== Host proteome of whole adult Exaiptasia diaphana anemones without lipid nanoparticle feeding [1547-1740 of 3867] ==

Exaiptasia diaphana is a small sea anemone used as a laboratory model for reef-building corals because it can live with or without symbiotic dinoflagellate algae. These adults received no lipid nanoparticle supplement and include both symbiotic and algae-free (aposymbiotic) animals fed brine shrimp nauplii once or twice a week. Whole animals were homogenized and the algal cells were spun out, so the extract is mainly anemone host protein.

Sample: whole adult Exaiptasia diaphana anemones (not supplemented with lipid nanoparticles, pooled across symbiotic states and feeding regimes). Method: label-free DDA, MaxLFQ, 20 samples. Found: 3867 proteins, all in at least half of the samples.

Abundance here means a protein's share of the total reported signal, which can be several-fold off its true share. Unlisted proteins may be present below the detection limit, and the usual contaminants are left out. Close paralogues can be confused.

Aminopeptidase N (KXJ26595.1): 76 ppm; Glycine N-methyltransferase (KXJ13349.1): 76 ppm; Glutamate-rich protein 3 (KXJ27691.1): 76 ppm; Eukaryotic translation initiation factor 3 subunit H (KXJ21234.1): 76 ppm; hypothetical protein AC249_AIPGENE9717 (KXJ16304.1): 76 ppm; SLIT-ROBO Rho GTPase-activating protein 1 (KXJ14361.1): 76 ppm; Ras-related protein Rap-1b (KXJ15887.1): 76 ppm; putative iron/ascorbate oxidoreductase (KXJ26437.1): 75 ppm; Drebrin-like protein (KXJ07982.1): 75 ppm; Cathepsin B-like cysteine proteinase (KXJ22227.1): 75 ppm.
putative thiopurine S-methyltransferase (KXJ24803.1): 75 ppm; Trans-L-3-hydroxyproline dehydratase (KXJ19411.1): 75 ppm; Golgi reassembly-stacking protein 2 (KXJ27970.1): 75 ppm; A disintegrin and metalloproteinase with thrombospondin motifs 6 (KXJ26203.1): 75 ppm; Propionyl-CoA carboxylase alpha chain, mitochondrial (KXJ17305.1): 75 ppm; Calcium/calmodulin-dependent protein kinase type IV (KXJ07736.1): 75 ppm; Aldehyde dehydrogenase family 16 member A1 (KXJ06145.1): 75 ppm; Collagen alpha-1(XXVII) chain B (KXJ19684.1): 75 ppm; Src substrate cortactin (KXJ16895.1): 74 ppm; Leucine-rich PPR motif-containing protein, mitochondrial (KXJ10574.1): 74 ppm.
Echinoderm microtubule-associated protein-like 6 (KXJ18931.1): 74 ppm; Dynamin-1 (KXJ10943.1): 74 ppm; hypothetical protein AC249_AIPGENE1349 (KXJ28925.1): 74 ppm; DnaJ-like subfamily A member 1 (KXJ20269.1): 74 ppm; hypothetical protein AC249_AIPGENE19553, partial (KXJ05299.1): 73 ppm; Ras-related protein Rab-18 (KXJ23799.1): 73 ppm; Protein LZIC (KXJ22578.1): 73 ppm; Thioredoxin-like protein 1 (KXJ20455.1): 73 ppm; Transcription factor A, mitochondrial (KXJ18743.1): 73 ppm; NADH dehydrogenase [ubiquinone] iron-sulfur protein 7, mitochondrial (KXJ28883.1): 73 ppm.
Ras-related protein Rab-13 (KXJ07022.1): 72 ppm; 2-hydroxychromene-2-carboxylate isomerase (KXJ20395.1): 72 ppm; 3-hydroxyacyl-CoA dehydrogenase type-2 (KXJ16930.1): 72 ppm; 1,4-alpha-glucan-branching enzyme (KXJ09039.1): 72 ppm; Threonine--tRNA ligase, cytoplasmic (KXJ19019.1): 72 ppm; Serine-threonine kinase receptor-associated protein (KXJ10740.1): 72 ppm; Copper transport protein ATOX1 (KXJ09411.1): 72 ppm; Peptidyl-prolyl cis-trans isomerase NIMA-interacting 1 (KXJ19668.1): 72 ppm; hypothetical protein AC249_AIPGENE22095 (KXJ12714.1): 72 ppm; Failed axon connections-like (KXJ12875.1): 72 ppm.
Carnitine O-palmitoyltransferase 2, mitochondrial (KXJ12250.1): 72 ppm; Meprin A subunit beta (KXJ26752.1): 72 ppm; S-crystallin 4 (KXJ05587.1): 72 ppm; Golgi apparatus protein 1 (KXJ05626.1): 72 ppm; Membrane-associated guanylate kinase, WW and PDZ domain-containing protein 2, partial (KXJ05037.1): 71 ppm; Glucose-6-phosphate 1-dehydrogenase, partial (KXJ04243.1): 71 ppm; UPF0160 protein MYG1, mitochondrial (KXJ29027.1): 71 ppm; Acyl-CoA synthetase family member 2, mitochondrial (KXJ26413.1): 71 ppm; Acyl-CoA dehydrogenase family member 10, partial (KXJ05568.1): 71 ppm; Matrilin-3 (KXJ07918.1): 71 ppm.
Tripeptidyl-peptidase 1 (KXJ23956.1): 71 ppm; JmjC domain-containing protein D (KXJ13048.1): 71 ppm; Protein DD3-3 (KXJ21101.1): 71 ppm; IST1-like (KXJ10578.1): 71 ppm; Neuroligin-4, X-linked (KXJ29603.1): 71 ppm; hypothetical protein AC249_AIPGENE16574 (KXJ20243.1): 71 ppm; Soluble calcium-activated nucleotidase 1 (KXJ28624.1): 71 ppm; hypothetical protein AC249_AIPGENE19099 (KXJ17101.1): 71 ppm; Methylcrotonoyl-CoA carboxylase beta chain, mitochondrial, partial (KXJ13750.1): 70 ppm; hypothetical protein AC249_AIPGENE28674 (KXJ10310.1): 70 ppm.
Carbamoyl-phosphate synthase [ammonia], mitochondrial (KXJ09729.1): 70 ppm; PX domain-containing protein kinase-like protein (KXJ19899.1): 70 ppm; Dystrophin, partial (KXJ05663.1): 70 ppm; Eukaryotic initiation factor 4A-III (KXJ14448.1): 70 ppm; Glycolipid transfer protein (KXJ09056.1): 70 ppm; Tabersonine 16-O-methyltransferase (KXJ18479.1): 70 ppm; Nck-associated protein 1-like (KXJ12346.1): 70 ppm; Polyadenylate-binding protein-interacting protein 1 (KXJ23989.1): 70 ppm; hypothetical protein AC249_AIPGENE24029 (KXJ20482.1): 70 ppm; Wiskott-Aldrich syndrome protein (KXJ29816.1): 70 ppm.
Transmembrane protein 117 (KXJ26952.1): 70 ppm; Bifunctional ATP-dependent dihydroxyacetone kinase/FAD-AMP lyase (cyclizing) (KXJ29868.1): 70 ppm; Sorting nexin-30 (KXJ19222.1): 70 ppm; Transcriptional repressor protein YY1 (KXJ19852.1): 69 ppm; Tripeptidyl-peptidase 2 (KXJ25203.1): 69 ppm; Neuroligin-4, X-linked (KXJ29569.1): 69 ppm; Brevican core protein (KXJ26286.1): 69 ppm; Scavenger receptor cysteine-rich type 1 protein M130 (KXJ19007.1): 69 ppm; Adenylyl cyclase-associated protein 2 (KXJ16977.1): 69 ppm; Nuclear receptor coactivator 5 (KXJ27414.1): 69 ppm.
Steroid 17-alpha-hydroxylase/17,20 lyase (KXJ23106.1): 69 ppm; hypothetical protein AC249_AIPGENE20331 (KXJ12645.1): 69 ppm; Acetyl-CoA carboxylase (KXJ26351.1): 69 ppm; Fibropellin-1 (KXJ13915.1): 69 ppm; Peptidyl-prolyl cis-trans isomerase B (KXJ26004.1): 68 ppm; hypothetical protein AC249_AIPGENE16491 (KXJ11030.1): 68 ppm; Enoyl-CoA delta isomerase 3 (KXJ11311.1): 68 ppm; hypothetical protein AC249_AIPGENE3818 (KXJ18649.1): 68 ppm; putative ATP-dependent RNA helicase DDX4 (KXJ15447.1): 68 ppm; Anoctamin-10 (KXJ16425.1): 68 ppm.
EF-hand calcium-binding domain-containing protein 6 (KXJ24619.1): 68 ppm; Vesicular integral-membrane protein VIP36 (KXJ28729.1): 68 ppm; Dimethylaniline monooxygenase (KXJ21851.1): 68 ppm; hypothetical protein AC249_AIPGENE28163 (KXJ09718.1): 68 ppm; Tektin-1 (KXJ24946.1): 68 ppm; PTB domain-containing engulfment adapter protein 1 (KXJ21177.1): 68 ppm; A disintegrin and metalloproteinase with thrombospondin motifs 17 (KXJ25146.1): 68 ppm; ATP-dependent 6-phosphofructokinase, muscle type (KXJ27652.1): 68 ppm; Mitochondrial 2-oxoglutarate/malate carrier protein (KXJ19794.1): 67 ppm; Magnesium transporter protein 1 (KXJ15801.1): 67 ppm.
C-Jun-amino-terminal kinase-interacting protein 4 (KXJ24169.1): 67 ppm; Thioredoxin domain-containing protein (KXJ27151.1): 67 ppm; DBH-like monooxygenase protein 1 (KXJ22573.1): 67 ppm; hypothetical protein AC249_AIPGENE13674 (KXJ27067.1): 67 ppm; von Willebrand factor A domain-containing protein 5A (KXJ29964.1): 67 ppm; Unconventional myosin-Ie (KXJ27206.1): 67 ppm; Eukaryotic translation initiation factor 3 subunit D (KXJ26543.1): 66 ppm; Bifunctional purine biosynthesis protein PURH (KXJ23848.1): 66 ppm; Actin-like protein 6A (KXJ25031.1): 66 ppm; Fermitin family-like 2 (KXJ25718.1): 66 ppm.
putative signal peptidase complex subunit 2 (KXJ19715.1): 66 ppm; Sushi, von Willebrand factor type A, EGF and pentraxin domain-containing protein 1 (KXJ20373.1): 66 ppm; Hemicentin-1 (KXJ25189.1): 66 ppm; Menin (KXJ13304.1): 66 ppm; 3'(2'),5'-bisphosphate nucleotidase 1 (KXJ10239.1): 66 ppm; Mediator of RNA polymerase II transcription subunit 13 (KXJ20347.1): 66 ppm; hypothetical protein AC249_AIPGENE4158 (KXJ06993.1): 66 ppm; Betaine--homocysteine S-methyltransferase 1 (KXJ14929.1): 66 ppm; Ketimine reductase mu-crystallin (KXJ06080.1): 66 ppm; Tubulin alpha-1 chain (KXJ08380.1): 66 ppm.
Lipoxygenase-likey domain-containing protein 1 (KXJ21443.1): 66 ppm; Vacuolar protein sorting-associated protein 29 (KXJ20346.1): 66 ppm; hypothetical protein AC249_AIPGENE16145 (KXJ16678.1): 66 ppm; Catenin alpha-2 (KXJ08451.1): 66 ppm; Calbindin-32 (KXJ11314.1): 65 ppm; Lipase member H (KXJ14742.1): 65 ppm; Failed axon connections-like (KXJ12862.1): 65 ppm; SH3 domain-containing kinase-binding protein 1 (KXJ18762.1): 65 ppm; U4/U6 small nuclear ribonucleoprotein Prp4 (KXJ29582.1): 65 ppm; hypothetical protein AC249_AIPGENE4359 (KXJ21031.1): 65 ppm.
hypothetical protein AC249_AIPGENE3032 (KXJ29936.1): 65 ppm; putative acyl-CoA dehydrogenase 6 (KXJ14112.1): 65 ppm; V-type proton ATPase subunit D (KXJ17494.1): 65 ppm; Eukaryotic translation initiation factor 6 (KXJ12311.1): 65 ppm; Cytochrome P450 3A24 (KXJ25668.1): 65 ppm; Eukaryotic translation initiation factor 4 gamma 1 (KXJ22601.1): 65 ppm; hypothetical protein AC249_AIPGENE20708 (KXJ29684.1): 65 ppm; Very-long-chain 3-oxoacyl-CoA reductase (KXJ19070.1): 65 ppm; Glycogenin-2 (KXJ29794.1): 65 ppm; Spindle assembly abnormal protein 6-like (KXJ19248.1): 64 ppm.
Isoleucine--tRNA ligase, cytoplasmic (KXJ12196.1): 64 ppm; Tetratricopeptide repeat protein 38 (KXJ23430.1): 64 ppm; Glutaryl-CoA dehydrogenase, mitochondrial (KXJ20878.1): 64 ppm; hypothetical protein AC249_AIPGENE5025 (KXJ14710.1): 64 ppm; Sphingosine-1-phosphate lyase 1 (KXJ12320.1): 64 ppm; Ras-related protein Rab-27A (KXJ15093.1): 64 ppm; Small nuclear ribonucleoprotein Sm D1 (KXJ27345.1): 64 ppm; Signal transducer and activator of transcription 5B (KXJ17365.1): 64 ppm; Calmodulin (KXJ22226.1): 64 ppm; Caspase-7 (KXJ11718.1): 64 ppm.
Chromatin target of PRMT1 protein (KXJ16896.1): 64 ppm; Guanylate-binding protein 4, partial (KXJ05344.1): 64 ppm; hypothetical protein AC249_AIPGENE13210 (KXJ30101.1): 64 ppm; Proteasome activator complex subunit 3 (KXJ10301.1): 64 ppm; DnaJ-like subfamily C member 25 (KXJ20992.1): 63 ppm; Bactericidal permeability-increasing protein (KXJ28174.1): 63 ppm; putative ATP-dependent RNA helicase DDX5 (KXJ08371.1): 63 ppm; NADH dehydrogenase [ubiquinone] iron-sulfur protein 8, mitochondrial (KXJ29098.1): 63 ppm; Dynactin subunit 2 (KXJ12460.1): 63 ppm; Dual serine/threonine and tyrosine protein kinase (KXJ21152.1): 63 ppm.
Dihydroxy-acid dehydratase (KXJ22084.1): 63 ppm; Early endosome antigen 1 (KXJ21078.1): 63 ppm; UDP-glucose 4-epimerase (KXJ13866.1): 63 ppm; Eukaryotic translation initiation factor 3 subunit J (KXJ28810.1): 63 ppm; hypothetical protein AC249_AIPGENE14582 (KXJ12565.1): 63 ppm; Ezrin (KXJ14031.1): 63 ppm; DNA-directed RNA polymerases I, II, and III subunit RPABC3 (KXJ15052.1): 63 ppm; Dynactin subunit 1 (KXJ20124.1): 62 ppm; Leucine-rich repeat-containing protein 16A (KXJ08584.1): 62 ppm; Lysine-specific demethylase 8 (KXJ26700.1): 62 ppm.
26S protease regulatory subunit 8, partial (KXJ06468.1): 62 ppm; U5 small nuclear ribonucleoprotein 200 kDa helicase (KXJ14415.1): 62 ppm; 116 kDa U5 small nuclear ribonucleoprotein component (KXJ17270.1): 62 ppm; Mitogen-activated protein kinase kinase kinase NPK1 (KXJ14960.1): 62 ppm; Golgi-associated plant pathogenesis-related protein 1 (KXJ20342.1): 62 ppm; Agrin (KXJ11084.1): 62 ppm; Plasminogen receptor (KT) (KXJ24040.1): 62 ppm; putative ATP-dependent RNA helicase me31b (KXJ15042.1): 61 ppm; Splicing factor 3B subunit 3 (KXJ27332.1): 61 ppm; AP-1 complex subunit gamma-1 (KXJ25238.1): 61 ppm.
N-acetylated-alpha-linked acidic dipeptidase 2 (KXJ16539.1): 61 ppm; Protein numb-like (KXJ28242.1): 61 ppm; Uncharacterized protein YMR196W (KXJ29240.1): 61 ppm; Serine/threonine-protein phosphatase CPPED1 (KXJ14636.1): 61 ppm; Arf-GAP with dual PH domain-containing protein 1 (KXJ21673.1): 61 ppm; Pyridoxal kinase (KXJ18791.1): 61 ppm; Protein transport protein Sec31A, partial (KXJ05951.1): 61 ppm; Choline dehydrogenase, mitochondrial (KXJ19959.1): 61 ppm; hypothetical protein AC249_AIPGENE12918 (KXJ25993.1): 61 ppm; Peptidyl-prolyl cis-trans isomerase FKBP2 (KXJ24781.1): 61 ppm.
UPF0577 protein KIAA1324 (KXJ25654.1): 61 ppm; 28 kDa heat- and acid-stable phosphoprotein (KXJ21709.1): 61 ppm; Cubilin (KXJ23915.1): 61 ppm; hypothetical protein AC249_AIPGENE14559 (KXJ12553.1): 61 ppm.